# Mus musculus Tomm5 (Mitochondrial import receptor subunit TOM5 homolog)

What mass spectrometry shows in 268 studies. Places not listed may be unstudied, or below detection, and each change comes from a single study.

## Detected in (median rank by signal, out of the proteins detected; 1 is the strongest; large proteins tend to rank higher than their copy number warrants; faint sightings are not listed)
• pancreatic cancer cells	rank 470 of 7100 (1 study)
• hepatoma cells	rank 780 of 8600 (1 study)
• immortalized macrophages	rank 710 of 4900 (1 study)
• hematopoietic progenitor cells	rank 880 of 6600 (1 study)
• intestinal epithelial cells	rank 990 of 7300 (1 study)
• GT1-7 cells	rank 750 of 3700 (1 study)
• pluripotent stem cells	rank 1100 of 7000 (1 study)
• soleus muscle	rank 860 of 4200 (3 studies, 740 to 1500)
• small intestine	rank 1100 of 6900 (1 study)
• kidney tubules	rank 1100 of 6100 (2 studies, 1000 to 1100)
• Paneth cells	rank 980 of 4600 (1 study)
• Paneth cells (Mus musculus with Salmonella enterica)	rank 980 of 4600 (1 study)
• intestine	rank 1300 of 7600 (3 studies, 1000 to 3000)
• Hoxb8 progenitor cells	rank 1000 of 4800 (1 study)
• mast cells	rank 1300 of 6600 (1 study)
• ovary	rank 1400 of 7900 (1 study)
• Y1 cells	rank 960 of 3400 (1 study)
• intestinal organoids	rank 1200 of 5300 (2 studies, 1100 to 1400)
• cerebellum	rank 1300 of 6200 (4 studies, 280 to 2400)
• small cell lung cancer cells	rank 1300 of 5700 (1 study)
• cardiomyocytes	rank 1300 of 5800 (2 studies, 1200 to 1500)
• heart	rank 1200 of 3900 (21 studies, middle half 900 to 1800)
• NIH-3T3 cells	rank 1500 of 6800 (2 studies, 1300 to 1800)
• Hoxb8-derived macrophages	rank 1300 of 5100 (2 studies, 1100 to 1600)
• cortical neurons	rank 1500 of 6000 (5 studies, 610 to 4900)
• embryonic stem cells	rank 1300 of 4900 (16 studies, middle half 1100 to 1900)
• activated splenocytes	rank 1400 of 5000 (1 study)
• immortalized bone marrow-derived macrophages	rank 1100 of 3200 (2 studies)
• right ventricle	rank 1400 of 4900 (3 studies, 650 to 1400)
• glomerulus	rank 1700 of 7400 (2 studies, 1300 to 2100)
• primary myoblasts	rank 1500 of 5000 (2 studies, 1100 to 1900)
• gonadal white adipocytes	rank 1900 of 7600 (1 study)
• colon	rank 2100 of 8800 (3 studies, 1700 to 2600)
• Purkinje cells	rank 1100 of 2600 (1 study)
• embryonic cerebral cortex	rank 1800 of 6200 (2 studies, 1600 to 2000)
• left ventricle	rank 1700 of 4900 (4 studies, 710 to 2400)
• C2C12 myotubes	rank 1800 of 5400 (2 studies, 1400 to 2200)
• CD8+ T cells	rank 2000 of 6600 (5 studies, 1200 to 3900)
• reticulocytes	rank 1100 of 1900 (1 study)
• stomach	rank 2300 of 8000 (2 studies, 1800 to 2700)
• fibroblasts	rank 2000 of 6400 (2 studies, 1900 to 2200)
• kidney	rank 2100 of 6600 (9 studies, middle half 1500 to 2300)
• brain	rank 2100 of 6400 (16 studies, middle half 1800 to 3200)
• pancreatic epithelial cells	rank 1900 of 5400 (1 study)
• astrocytes	rank 2100 of 6200 (1 study)
• spleen	rank 2500 of 8500 (4 studies, 2100 to 4000)
• gastrocnemius muscle	rank 1900 of 4700 (2 studies, 1600 to 2200)
• bone marrow-derived macrophages	rank 2200 of 6500 (3 studies, 1500 to 3500)
• T cells	rank 2200 of 6800 (2 studies)
• prefrontal cortex	rank 2200 of 6200 (3 studies, 1300 to 2600)
• microglia	rank 2200 of 6100 (4 studies, 1500 to 4000)
• testis	rank 2600 of 8400 (3 studies, 1700 to 3300)
• renal proximal tubule cells	rank 1300 of 2000 (1 study)
• RAW264.7 cells	rank 2000 of 4900 (1 study)
• skeletal muscle fibers	rank 1200 of 1800 (1 study)
• lymph node T cells	rank 2400 of 7000 (1 study)
• liver	rank 2200 of 5700 (29 studies, middle half 1700 to 3300)
• hippocampus	rank 2100 of 5000 (15 studies, middle half 1400 to 3300)
• cultured hippocampal neurons	rank 1900 of 4400 (1 study)
• left atrium	rank 2200 of 5300 (2 studies, 2100 to 2300)
• aorta	rank 2100 of 4800 (1 study)
• hypothalamus	rank 2400 of 6000 (5 studies, 1100 to 2900)
• subcutaneous white adipose tissue	rank 2500 of 6900 (2 studies, 2200 to 2900)
• lung	rank 2800 of 8200 (4 studies, 2400 to 3900)
• hepatocytes	rank 2600 of 6600 (3 studies, 1300 to 4000)
• blood basophils	rank 2000 of 3700 (1 study)
• brown adipose tissue	rank 2500 of 6000 (3 studies, 850 to 3000)
• diaphragm	rank 2500 of 6100 (1 study)
• embryonic fibroblasts	rank 2700 of 6900 (9 studies, middle half 2100 to 3300)
• bone marrow-derived dendritic cells (Mus musculus with Murine coronavirus)	rank 1700 of 2600 (1 study)
• skeletal muscle	rank 2000 of 3800 (7 studies, 950 to 2900)
• neural stem cells	rank 2700 of 6500 (2 studies, 2300 to 3000)
• bone marrow inflammatory monocytes	rank 2700 of 6700 (1 study)
• preosteoclasts	rank 2500 of 5600 (1 study)
• bone marrow-derived dendritic cells	rank 1700 of 2600 (1 study)
• naive CD4+ T cells	rank 1900 of 3100 (1 study)
• cerebral cortex	rank 2700 of 6500 (6 studies, 1100 to 5100)
• heart left ventricle	rank 2000 of 3500 (2 studies, 1400 to 2700)
• pancreatic islets	rank 2600 of 5900 (3 studies, 2500 to 3200)
• cardiac outflow tract	rank 2700 of 6200 (1 study)
• proximal colon	rank 2700 of 5900 (1 study)
• thalamus	rank 3300 of 8800 (1 study)
• femur	rank 2800 of 6200 (1 study)
• bEnd.3 cells	rank 2700 of 5600 (1 study)
• right atrium	rank 2600 of 5500 (2 studies, 2500 to 2800)
• pelvis	rank 2800 of 6100 (1 study)
• epididymal white adipose tissue	rank 2800 of 6200 (3 studies, 2100 to 3400)
• cortex	rank 3000 of 6700 (1 study)
• alveolar type 2 cells	rank 2300 of 3700 (1 study)
• quadriceps muscle	rank 2500 of 4700 (2 studies, 2500 to 2600)
• distal colon	rank 2900 of 6000 (1 study)
• B16 cells	rank 2800 of 5600 (1 study)
• striatum	rank 3300 of 7800 (3 studies, 3000 to 3700)
• pancreas	rank 2400 of 4200 (2 studies, 290 to 4500)
• B16-F10 cells	rank 3200 of 7400 (1 study)
• colon epithelial cells	rank 3100 of 6800 (3 studies, 620 to 3800)
• Hoxb8-derived neutrophils	rank 2400 of 3900 (1 study)
• ileum	rank 3100 of 6100 (1 study)
• CD4+ T cells	rank 3400 of 7100 (3 studies, 1900 to 4300)
• forearm bone	rank 3300 of 6400 (1 study)
• kidney medullary cells	rank 2700 of 4200 (1 study)
• LLC cells	rank 3100 of 5500 (1 study)
• dentate gyrus granule cell layer	rank 2600 of 3700 (1 study)
• BV-2 cells	rank 3300 of 6100 (2 studies, 2900 to 3700)
• reprogrammed hepatocytes	rank 2700 of 3800 (1 study)
• LM3 cells	rank 3300 of 5800 (1 study)
• dentate gyrus	rank 3000 of 4700 (1 study)
• round spermatids	rank 3900 of 7000 (1 study)
• gastruloids	rank 3400 of 5500 (1 study)
• retina	rank 3600 of 5800 (1 study)
• brain endothelial cells	rank 4100 of 7200 (1 study)
• somites	rank 4200 of 7500 (1 study)
• ML-1 cells	rank 4100 of 7100 (1 study)
• blood progenitor cells	rank 4500 of 8300 (1 study)
• anterior presomitic mesoderm	rank 4400 of 7500 (1 study)
• lung fibroblasts	rank 4500 of 7100 (1 study)
• Hepa 1-6 cells	rank 4700 of 7800 (1 study)
• MH22a cells	rank 4300 of 6300 (1 study)
• MIN6 cells	rank 5000 of 8300 (1 study)
• posterior presomitic mesoderm	rank 4800 of 7400 (1 study)
• hippocampal neurons	rank 5100 of 8000 (1 study)
• primary neurons	rank 5700 of 9200 (1 study)
• spermatogonia	rank 5100 of 7300 (1 study)

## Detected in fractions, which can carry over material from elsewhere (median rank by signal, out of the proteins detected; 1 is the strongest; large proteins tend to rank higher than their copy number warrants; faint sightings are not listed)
• hippocampus, autophagic vesicles	rank 350 of 1800 (1 study)
• GT1-7 cells, light organelle pellet	rank 740 of 3500 (1 study)
• heart, membranes	rank 650 of 2700 (1 study)
• striatum, synaptic membranes	rank 710 of 3000 (1 study)
• inferior colliculus, synaptosome-enriched P2 fraction	rank 940 of 4700 (1 study)
• cortical neuron soma, soma	rank 1300 of 5800 (1 study)
• brown adipose tissue, mitochondria	rank 1300 of 4300 (1 study)
• hippocampus, synaptosomes	rank 1500 of 5000 (1 study)
• mesothelial cells, membranes	rank 1700 of 6000 (1 study)
• small intestinal epithelial cells, membranes	rank 1700 of 6400 (1 study)

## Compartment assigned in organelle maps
• mitochondrion	E14TG2a cells

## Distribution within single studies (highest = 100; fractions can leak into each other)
• right ventricle 100, left atrium 41, left ventricle 35, right atrium 28
• fractions of neural stem cells: whole 100, nucleus 78, cytosol 45
• fractions of 4T1 cells: 2800 g pellet 100, blebbisomes 46, motile vesicles 41, large extracellular vesicles 17

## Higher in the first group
• brain of C57BL/6J mice; 4 weeks vs 1 week of age: 1.7× (n=9)
• mouse embryonic fibroblasts and early iPSC colonies during reprogramming with Yamanaka factors; CYLD-deficient vs wild-type, day 3 of reprogramming: 1.9× (n=3)
• mouse embryonic fibroblasts and early iPSC colonies during reprogramming with Yamanaka factors; CYLD-deficient vs wild-type, day 4 of reprogramming: 2× (n=3)
• mouse embryonic fibroblasts and early iPSC colonies during reprogramming with Yamanaka factors; day 3 vs day 0 of reprogramming, CYLD-deficient: 1.7× (n=3)
• mouse E14Tg2a embryonic stem cells; CHIR99021 only (PD0325901 withdrawn) for 1 day vs 2iL: 1.6× (n=3)
• mouse CCE embryonic stem cells; catalytic-mutant LSD1 (A540E/K662A) rescue vs Lsd1 knockout: 1.3× (n=4)
• hearts of 26-day-old Bud23 fl/fl mice; Bud23 knockout (Mck-Cre) vs Cre-negative littermate control: 1.5× (n=3)
• Percoll-purified mitochondria from hearts of mice; Tfam knockout vs control: 2.7× (n=2)
• kidney of C57BL/6J mice; 4 weeks vs 1 week of age: 2× (n=10)
• mouse kidney medullary (KM) cells; ethanol vs untreated, in Bbs4 knockout cells: quantified only in Bbs4 KO EtOH (n=3)
• liver of mice; liver-specific Lonp1 knockout vs wild type: 2.2× (n=3)
• sorted male germ cells from mouse testis; early pachytene vs zygotene spermatocytes: 1.8× (n=3)
• subcutaneous white adipose tissue of male C57BL/6J mice; cold (5 °C) vs thermoneutral (30 °C), 3 weeks: 3.1× (n=5)
• in vitro polarised CD4+ T cells from spleen and lymph nodes of mice; pathogenic Th2 (TSLP + anti-GITR) vs classical Th2 polarisation, in HDAC1 knockout cells: 1.4× (n=4)

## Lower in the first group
• C2C12 mouse myotubes; T-cadherin siRNA vs control siRNA: 1.8× (n=4)
• mouse E14Tg2a embryonic stem cells; epiblast-like stem cells (72 h) vs 2iL ground state: quantified only in 2iL ground state (n=3)
• mouse E14Tg2a embryonic stem cells; 2iL to serum/LIF for 7 days vs 2iL: 1.5× (n=3)
• heart tissue of mice; heterozygous Chchd10 mutant knock-in vs wild type: 1.8× (n=4)
• Percoll-purified mitochondria from hearts of mice; Mterf4 knockout vs control: 1.7× (n=4)
• neutrophils differentiated from mouse Hoxb8 cells for 4 days vs mouse Hoxb8 cell-derived progenitors, before differentiation; day 4 neutrophils vs day 0 progenitors, control cells: 3× (n=3)
• kidney of adult male C57Bl6 mice; 30% caloric restriction vs ad libitum feeding, both with vehicle: quantified only in ad libitum (n=5)
• liver of mice; with gut microbiota vs germ-free, both fed echium oil diet: 1.8× (n=5)
• mouse macrophages in culture; Neisseria OMVs (50 µg/mL, 24 h) vs PBS: 1.6× (n=3)

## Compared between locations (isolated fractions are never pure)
• extracellular vesicles from mouse 4T1 breast cancer cells; MoVes vs small EVs: quantified only in MoVes (n=3)
• extracellular vesicles from mouse 4T1 breast cancer cells; MoVes vs large EVs: 2.2× higher (n=3)
• Mus musculus; liver vs brain: 1.6× lower (n=2)
• heart tissue of mice; right atrium vs right ventricle: 3.4× lower (n=3)